Mus musculus Hecw1, E3 ubiquitin-protein ligase HECW1

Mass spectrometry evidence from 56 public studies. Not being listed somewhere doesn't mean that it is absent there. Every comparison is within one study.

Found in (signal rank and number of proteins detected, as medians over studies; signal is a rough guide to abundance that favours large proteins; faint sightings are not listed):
  primary neurons — no. 1100 of 9200 (1 study)
  cortical neurons (Mus musculus with West Nile virus) — no. 1600 of 4800 (1 study)
  dorsal root ganglion — no. 2900 of 7900 (3 studies, 2800 to 4000)
  cerebral cortex — no. 2700 of 6800 (7 studies, 2200 to 4700)
  thalamus — no. 3200 of 8800 (1 study)
  hippocampus — no. 3100 of 7300 (5 studies, 2800 to 5000)
  prefrontal cortex — no. 2700 of 5600 (4 studies, 2600 to 3300)
  cortical neurons — no. 2900 of 6000 (5 studies, 1600 to 4000)
  brain — no. 3000 of 6100 (17 studies, middle half 2600 to 3800)
  striatum — no. 3600 of 7800 (3 studies, 2900 to 4500)
  retina — no. 3600 of 7500 (2 studies, 2000 to 5100)
  cultured hippocampal neurons — no. 2800 of 4400 (1 study)
  neocortex — no. 3100 of 5100 (1 study)
  embryonic cerebral cortex — no. 3500 of 6200 (2 studies, 3200 to 3900)
  hypothalamus — no. 4100 of 6000 (1 study)
  hippocampal neurons — no. 4900 of 8000 (1 study)
  kidney — no. 6400 of 11000 (1 study)

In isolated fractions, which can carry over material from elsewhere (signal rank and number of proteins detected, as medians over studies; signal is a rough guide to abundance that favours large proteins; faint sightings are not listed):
  cortical neuron neurites, neurites — no. 500 of 4500 (1 study)
  cerebral cortex, cytosol — no. 1100 of 8200 (1 study)
  cerebral cortex, synaptosomes — no. 1600 of 8100 (1 study)
  hippocampus, cytosol — no. 1700 of 7800 (1 study)
  hippocampus, synaptosomes — no. 2200 of 8100 (1 study)
  cerebral cortex, synaptoneurosomes — no. 2400 of 8600 (1 study)

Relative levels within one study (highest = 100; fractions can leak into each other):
  cerebral cortex 100, hippocampus 59, cerebellum 41
  brain 100, liver 51, kidney 34
  brain 100
  dorsal root ganglion 100, dorsal spinal cord 78, sciatic nerve 23
  frontal cortex 100, striatum 63, hippocampus 58, tectum 57, down to olfactory bulb 39

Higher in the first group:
  neocortex lysate of CD-1 mice | E15.5 vs E14 | 3-fold (n=3)

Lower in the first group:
  sciatic nerve of 4-week-old male mice | spared nerve injury vs sham surgery, 14 days after | 1.8-fold (n=6)

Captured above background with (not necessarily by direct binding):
  anti-mCherry immunoprecipitates from lentivirally transduced primary cortical neurons of mouse embryos cultured in vitro | β17-mCherry pull-down vs mCherry alone | 3.4-fold (n=4)
  biotinylated proteins captured from hippocampal CA1 pyramidal neurons of mice | PSD95 intrabody-TurboID vs control TurboID, AppNL-G-F mice, 1 month | 2.6-fold (n=4)
  biotinylated proteins captured from hippocampal CA1 of mice | PSD95-TurboID in stratum oriens vs control TurboID | 2.9-fold (n=4)
  biotinylated proteins captured from hippocampal CA1 of mice | PSD95-TurboID in stratum radiatum vs control TurboID | 3.7-fold (n=4)

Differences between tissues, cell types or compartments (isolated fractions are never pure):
  Mus musculus | cerebellum vs frontal cortex | 2.5-fold lower (n=8)
  Mus musculus | kidney vs brain | 3-fold lower (n=2)
  Mus musculus | liver vs brain | 2-fold lower (n=2)

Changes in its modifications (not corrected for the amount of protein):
  S1073 phosphorylation (Q8K4P8): hippocampus of adult male C57BL/6N mice | pilocarpine-induced status epilepticus vs mock treatment, both 24 h after, diazepam given to both | 1.5-fold lower (n=4)
  S1078 phosphorylation (Q8K4P8): hippocampus of adult male C57BL/6N mice | pilocarpine-induced status epilepticus vs mock treatment, both 24 h after, diazepam given to both | 1.3-fold lower (n=4)
  S68 phosphorylation (Q8K4P8): quiescent primary lung fibroblasts from mice, grown to confluence in culture | 32 °C vs 37 °C, both in 350 mOsm/l medium | 1.9-fold higher (n=2)
  S718 phosphorylation (Q8K4P8): hippocampus of adult male C57BL/6N mice | pilocarpine-induced status epilepticus vs mock treatment, both 4 h after, diazepam given to both | 1.3-fold lower (n=4)